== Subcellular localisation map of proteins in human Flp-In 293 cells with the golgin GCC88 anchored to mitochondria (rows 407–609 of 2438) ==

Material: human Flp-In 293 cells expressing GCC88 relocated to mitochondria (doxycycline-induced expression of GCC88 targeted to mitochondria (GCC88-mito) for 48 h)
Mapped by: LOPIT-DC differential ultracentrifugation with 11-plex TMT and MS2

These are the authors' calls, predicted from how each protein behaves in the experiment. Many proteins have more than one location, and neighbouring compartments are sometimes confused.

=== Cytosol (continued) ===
TRIP13 (Pachytene checkpoint protein 2 homolog) [Q15645]; TRMT1 (tRNA (guanine(26)-N(2))-dimethyltransferase) [Q9NXH9]; TRMT6 (tRNA (adenine(58)-N(1))-methyltransferase non-catalytic subunit TRM6) [Q9UJA5]: UniProt's location: nucleus; TSC22D3 (TSC22 domain family protein 3) [Q99576]; TSEN2 (tRNA-splicing endonuclease subunit Sen2) [Q8NCE0]: UniProt's location: nucleus and nucleolus; TTC1 (Tetratricopeptide repeat protein 1) [Q99614]; TTC27 (Tetratricopeptide repeat protein 27) [Q6P3X3]; TTC4 (Tetratricopeptide repeat protein 4) [O95801]; TTLL12 (Tubulin--tyrosine ligase-like protein 12) [Q14166]; TUBB8 (Tubulin beta-8 chain) [Q3ZCM7]; TXNDC17 (Thioredoxin domain-containing protein 17) [Q9BRA2]; TXNRD1 (Thioredoxin reductase 1, cytoplasmic) [Q16881]; UAP1 (UDP-N-acetylhexosamine pyrophosphorylase) [Q16222]; UAP1L1 (UDP-N-acetylhexosamine pyrophosphorylase-like protein 1) [Q3KQV9]; UBA2 (SUMO-activating enzyme subunit 2) [Q9UBT2]; UBA3 (NEDD8-activating enzyme E1 catalytic subunit) [Q8TBC4]; UBA6 (Ubiquitin-like modifier-activating enzyme 6) [A0AVT1]; UBE2C (Ubiquitin-conjugating enzyme E2 C) [O00762]; UBE2G1 (Ubiquitin-conjugating enzyme E2 G1) [P62253]; UBE2H (Ubiquitin-conjugating enzyme E2 H) [P62256]; UBE2K (Ubiquitin-conjugating enzyme E2 K) [P61086].
UBE2L3 (Ubiquitin-conjugating enzyme E2 L3) [P68036]; UBE2M (NEDD8-conjugating enzyme Ubc12) [P61081]; UBE2O ((E3-independent) E2 ubiquitin-conjugating enzyme) [Q9C0C9]; UBE2Q1 (Ubiquitin-conjugating enzyme E2 Q1) [Q7Z7E8]; UBE2Z (Ubiquitin-conjugating enzyme E2 Z) [Q9H832]; UBXN7 (UBX domain-containing protein 7) [O94888]: UniProt's location: nucleus; UCHL3 (Ubiquitin carboxyl-terminal hydrolase isozyme L3) [P15374]; UCK2 (Uridine-cytidine kinase 2) [Q9BZX2]; UMPS (Uridine 5'-monophosphate synthase) [P11172]; UROD (Uroporphyrinogen decarboxylase) [P06132]; USP11 (Ubiquitin carboxyl-terminal hydrolase 11) [P51784]; USP13 (Ubiquitin carboxyl-terminal hydrolase 13) [Q92995]; USP15 (Ubiquitin carboxyl-terminal hydrolase 15) [Q9Y4E8]; USP47 (Ubiquitin carboxyl-terminal hydrolase 47) [Q96K76]; USP5 (Ubiquitin carboxyl-terminal hydrolase 5) [P45974]; VBP1 (Prefoldin subunit 3) [P61758]; VTA1 (Vacuolar protein sorting-associated protein VTA1 homolog) [Q9NP79]; WDR44 (WD repeat-containing protein 44) [Q5JSH3]; XIAP (E3 ubiquitin-protein ligase XIAP) [P98170]; XPNPEP1 (Xaa-Pro aminopeptidase 1) [Q9NQW7]; XPOT (Exportin-T) [O43592].
ZC3HC1 (Zinc finger C3HC-type protein 1) [Q86WB0]: UniProt's location: nucleus; ZNF428 (Zinc finger protein 428) [Q96B54]; ZPR1 (Zinc finger protein ZPR1) [O75312].

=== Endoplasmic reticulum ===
ACSL3 (Fatty acid CoA ligase Acsl3) [O95573]; AGPAT1 (1-acyl-sn-glycerol-3-phosphate acyltransferase alpha) [Q99943]; AGPAT2 (1-acyl-sn-glycerol-3-phosphate acyltransferase beta) [O15120]; AGPAT3 (1-acyl-sn-glycerol-3-phosphate acyltransferase gamma) [Q9NRZ7]; ALDH3A2 (Aldehyde dehydrogenase family 3 member A2) [P51648]; ALG1 (Chitobiosyldiphosphodolichol beta-mannosyltransferase) [Q9BT22]; ALG11 (GDP-Man:Man(3)GlcNAc(2)-PP-Dol alpha-1,2-mannosyltransferase) [Q2TAA5]; ALG2 (Alpha-1,3/1,6-mannosyltransferase ALG2) [Q9H553]; ALG5 (Dolichyl-phosphate beta-glucosyltransferase) [Q9Y673]; ALG8 (Dolichyl pyrophosphate Glc1Man9GlcNAc2 alpha-1,3-glucosyltransferase) [Q9BVK2]; AMFR (E3 ubiquitin-protein ligase AMFR) [Q9UKV5]; ANKLE2 (Ankyrin repeat and LEM domain-containing protein 2) [Q86XL3]; ANO10 (Anoctamin-10) [Q9NW15]: UniProt's location: cell membrane; APMAP (Adipocyte plasma membrane-associated protein) [Q9HDC9]; APP (Amyloid-beta precursor protein) [P05067]; ASPH (Aspartyl/asparaginyl beta-hydroxylase) [Q12797]; ATL2 (Atlastin-2) [Q8NHH9]; ATP2A2 (Sarcoplasmic/endoplasmic reticulum calcium ATPase 2) [P16615]; ATP6AP1 (V-type proton ATPase subunit S1) [Q15904]; ATP6AP2 (Renin receptor) [O75787]; AUP1 (Lipid droplet-regulating VLDL assembly factor AUP1) [Q9Y679]; B3GLCT (Beta-1,3-glucosyltransferase) [Q6Y288]; BCAP31 (B-cell receptor-associated protein 31) [P51572]; BNIP1 (Vesicle transport protein SEC20) [Q12981]; BRI3BP (BRI3-binding protein) [Q8WY22]: UniProt's location: mitochondrion; CAMLG (Guided entry of tail-anchored proteins factor CAMLG) [P49069]; CANX (Calnexin) [P27824]; CCDC167 (Coiled-coil domain-containing protein 167) [Q9P0B6]; CCDC47 (PAT complex subunit CCDC47) [Q96A33]; CCPG1 (Cell cycle progression protein 1) [Q9ULG6]: UniProt's location: cytoplasmic granule membrane.
CD320 (CD320 antigen) [Q9NPF0]: UniProt's location: cell membrane; CDIPT (CDP-diacylglycerol--inositol 3-phosphatidyltransferase) [O14735]; CDK5RAP3 (CDK5 regulatory subunit-associated protein 3) [Q96JB5]; CDKAL1 (Threonylcarbamoyladenosine tRNA methylthiotransferase) [Q5VV42]; CDS2 (Phosphatidate cytidylyltransferase 2) [O95674]; CERS1 (Ceramide synthase 1) [P27544]; CERS5 (Ceramide synthase 5) [Q8N5B7]; CHP1 (Calcineurin B homologous protein 1) [Q99653]; CISD2 (CDGSH iron-sulfur domain-containing protein 2) [Q8N5K1]; CLCC1 (Chloride channel CLIC-like protein 1) [Q96S66]; CLGN (Calmegin) [O14967]; CLPTM1 (Putative lipid scramblase CLPTM1) [O96005]; CLPTM1L (Lipid scramblase CLPTM1L) [Q96KA5]; CNPY2 (Protein canopy homolog 2) [Q9Y2B0]; CNPY3 (Protein canopy homolog 3) [Q9BT09]; COLGALT1 (Procollagen galactosyltransferase 1) [Q8NBJ5]; COMT (Catechol O-methyltransferase) [P21964]: UniProt's location: cytoplasm and cell membrane; CYB5A (Cytochrome b5) [P00167]; CYBC1 (Cytochrome b-245 chaperone 1) [Q9BQA9]; CYP20A1 (Cytochrome P450 20A1) [Q6UW02]; CYP51A1 (Lanosterol 14-alpha demethylase) [Q16850]; DDOST (Dolichyl-diphosphooligosaccharide--protein glycosyltransferase 48 kDa subunit) [P39656]; DDRGK1 (DDRGK domain-containing protein 1) [Q96HY6]; DEGS1 (Sphingolipid delta(4)-desaturase DES1) [O15121]; DGKE (Diacylglycerol kinase epsilon) [P52429]; DHCR24 (Delta(24)-sterol reductase) [Q15392]; DHCR7 (7-dehydrocholesterol reductase) [Q9UBM7]; DHRS7 (Dehydrogenase/reductase SDR family member 7) [Q9Y394]; DNAJB11 (DnaJ homolog subfamily B member 11) [Q9UBS4]; DNAJB12 (DnaJ homolog subfamily B member 12) [Q9NXW2].
DNAJC1 (DnaJ homolog subfamily C member 1) [Q96KC8]; DNAJC3 (DnaJ homolog subfamily C member 3) [Q13217]; DPY19L1 (Protein C-mannosyl-transferase DPY19L1) [Q2PZI1]; EBP (3-beta-hydroxysteroid-Delta(8),Delta(7)-isomerase) [Q15125]; EDEM3 (ER degradation-enhancing alpha-mannosidase-like protein 3) [Q9BZQ6]; ELOVL1 (Very long chain fatty acid elongase 1) [Q9BW60]; ELOVL5 (Very long chain fatty acid elongase 5) [Q9NYP7]; EMC1 (ER membrane protein complex subunit 1) [Q8N766]; EMC3 (ER membrane protein complex subunit 3) [Q9P0I2]; EMC4 (ER membrane protein complex subunit 4) [Q5J8M3]; EMC7 (Endoplasmic reticulum membrane protein complex subunit 7) [Q9NPA0]; EMC8 (ER membrane protein complex subunit 8) [O43402]; EPHX1 (Epoxide hydrolase 1) [P07099]; ERLEC1 (Endoplasmic reticulum lectin 1) [Q96DZ1]; ERLIN1 (Erlin-1) [O75477]; ERLIN2 (Erlin-2) [O94905]; ERMP1 (Endoplasmic reticulum metallopeptidase 1) [Q7Z2K6]; ERP29 (Endoplasmic reticulum resident protein 29) [P30040]; ERP44 (Endoplasmic reticulum resident protein 44) [Q9BS26]; FADS2 (Acyl-CoA 6-desaturase) [O95864]; FAM241A (Uncharacterized protein FAM241A) [Q8N8J7]; FAM8A1 (Protein FAM8A1) [Q9UBU6]; FDFT1 (Squalene synthase) [P37268]; FITM2 (Acyl-coenzyme A diphosphatase FITM2) [Q8N6M3]; FKBP11 (Peptidyl-prolyl cis-trans isomerase FKBP11) [Q9NYL4]; FKBP14 (Peptidyl-prolyl cis-trans isomerase FKBP14) [Q9NWM8]; FKBP2 (Peptidyl-prolyl cis-trans isomerase FKBP2) [P26885]; FKBP9 (Peptidyl-prolyl cis-trans isomerase FKBP9) [O95302]; FNDC3A (Fibronectin type-III domain-containing protein 3A) [Q9Y2H6]: UniProt's location: Golgi; GDPD1 (Lysophospholipase D GDPD1) [Q8N9F7].
GHDC (GH3 domain-containing protein) [Q8N2G8]; GPAA1 (GPI-anchor transamidase component GPAA1) [O43292]; GPAT3 (Glycerol-3-phosphate acyltransferase 3) [Q53EU6]; GPAT4 (Glycerol-3-phosphate acyltransferase 4) [Q86UL3]; GPR89B (Golgi pH regulator B) [P0CG08]: UniProt's location: Golgi; GPX8 (Probable glutathione peroxidase 8) [Q8TED1]; GRAMD1A (Protein Aster-A) [Q96CP6]; H6PD (GDH/6PGL endoplasmic bifunctional protein) [O95479]; HACD3 (Very-long-chain (3R)-3-hydroxyacyl-CoA dehydratase 3) [Q9P035]; HLA-DRB1 (HLA class II histocompatibility antigen, DRB1 beta chain) [P01911]; HM13 (Signal peptide peptidase) [Q8TCT9]; HMOX2 (Heme oxygenase 2) [P30519]; HSD17B11 (Estradiol 17-beta-dehydrogenase 11) [Q8NBQ5]; HSD17B12 (Very-long-chain 3-oxoacyl-CoA reductase) [Q53GQ0]; HYOU1 (Hypoxia up-regulated protein 1) [Q9Y4L1]; ICMT (Protein-S-isoprenylcysteine O-methyltransferase) [O60725]; ILVBL (2-hydroxyacyl-CoA lyase 2) [A1L0T0]; ITPR2 (Inositol 1,4,5-trisphosphate-gated calcium channel ITPR2) [Q14571]; ITPR3 (Inositol 1,4,5-trisphosphate-gated calcium channel ITPR3) [Q14573]; JAGN1 (Protein jagunal homolog 1) [Q8N5M9]; KTN1 (Kinectin) [Q86UP2]; LCLAT1 (Lysocardiolipin acyltransferase 1) [Q6UWP7]; LMBR1 (Limb region 1 protein homolog) [Q8WVP7]; LMF2 (Lipase maturation factor 2) [Q9BU23]; LNPK (Endoplasmic reticulum junction formation protein lunapark) [Q9C0E8]; LPCAT1 (Lysophosphatidylcholine acyltransferase 1) [Q8NF37]; LPCAT2 (Lysophosphatidylcholine acyltransferase 2) [Q7L5N7]; LPCAT3 (Lysophospholipid acyltransferase 5) [Q6P1A2]; LPCAT4 (Lysophospholipid acyltransferase LPCAT4) [Q643R3]; LSG1 (Large subunit GTPase 1 homolog) [Q9H089].
LSS (Lanosterol synthase) [P48449]; MANF (Mesencephalic astrocyte-derived neurotrophic factor) [P55145]; MBOAT2 (Membrane-bound glycerophospholipid O-acyltransferase 2) [Q6ZWT7]; MBOAT7 (Membrane-bound acylglycerophosphatidylinositol O-acyltransferase MBOAT7) [Q96N66]; MESD (LRP chaperone MESD) [Q14696]; MFSD10 (Major facilitator superfamily domain-containing protein 10) [Q14728]: UniProt's location: nucleus and cell membrane; MIA2 (Melanoma inhibitory activity protein 2) [Q96PC5]; MIA3 (Transport and Golgi organization protein 1 homolog) [Q5JRA6]; MINPP1 (Multiple inositol polyphosphate phosphatase 1) [Q9UNW1]; MMGT1 (ER membrane protein complex subunit 5) [Q8N4V1]; MOGS (Mannosyl-oligosaccharide glucosidase) [Q13724]; MOSPD2 (Motile sperm domain-containing protein 2) [Q8NHP6]; MSMO1 (Methylsterol monooxygenase 1) [Q15800]; MXRA7 (Matrix-remodeling-associated protein 7) [P84157]; MYH6 (Myosin-6) [P13533]: UniProt's location: cytoplasm and myofibril; NCEH1 (Neutral cholesterol ester hydrolase 1) [Q6PIU2]; NFXL1 (NF-X1-type zinc finger protein NFXL1) [Q6ZNB6]; NSDHL (Sterol-4-alpha-carboxylate 3-dehydrogenase, decarboxylating) [Q15738]; ODR4 (Protein odr-4 homolog) [Q5SWX8]; ORMDL3 (ORM1-like protein 3) [Q8N138]; OS9 (Protein OS-9) [Q13438]; OSBPL8 (Oxysterol-binding protein-related protein 8) [Q9BZF1]; OSTC (Oligosaccharyltransferase complex subunit OSTC) [Q9NRP0]; OTULINL (Inactive ubiquitin thioesterase OTULINL) [Q9NUU6]; P4HB (Protein disulfide-isomerase) [P07237]; PCYOX1 (Prenylcysteine oxidase 1) [Q9UHG3]: UniProt's location: lysosome; PCYOX1L (Prenylcysteine oxidase 1-like) [Q8NBM8]: UniProt's location: secreted; PDIA3 (Protein disulfide-isomerase A3) [P30101]; PDIA4 (Protein disulfide-isomerase A4) [P13667]; PDIA5 (Protein disulfide-isomerase A5) [Q14554].
PDIA6 (Protein disulfide-isomerase A6) [Q15084]; PGRMC1 (Membrane-associated progesterone receptor component 1) [O00264]; PIGK (GPI-anchor transamidase) [Q92643]; PIGS (GPI-anchor transamidase component PIGS) [Q96S52]; PIGT (GPI-anchor transamidase component PIGT) [Q969N2]; PIGU (GPI-anchor transamidase component PIGU) [Q9H490]; PLOD1 (Procollagen-lysine,2-oxoglutarate 5-dioxygenase 1) [Q02809]; PLOD3 (Multifunctional procollagen lysine hydroxylase and glycosyltransferase LH3) [O60568].